Title: SORBI_3003G085300 (Bowman-Birk serine protease inhibitors family domain-containing protein), Sorghum bicolor [A0A1B6Q242]

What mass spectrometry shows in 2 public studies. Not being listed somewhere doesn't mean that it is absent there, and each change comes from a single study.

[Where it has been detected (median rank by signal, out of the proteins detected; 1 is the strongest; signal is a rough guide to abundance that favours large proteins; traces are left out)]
  seed: rank 1400 of 7800 (1 study)

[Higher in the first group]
  22 vs 12 days post anthesis, cultivar BTx623 [developing seeds of Sorghum bicolor]: 3.6-fold (n=3)
  22 vs 12 days post anthesis, cultivar GJH1 [developing seeds of Sorghum bicolor]: 3.6-fold (n=3)
  GJH1 vs BTx623, both at 22 days post anthesis [developing seeds of Sorghum bicolor]: 1.8-fold (n=3)

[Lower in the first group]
  heat stress (40 C, 72 h) vs control (27 C) [proteins secreted into the medium of ICSB338 sorghum cell suspension cultures]: 1.7-fold (n=3)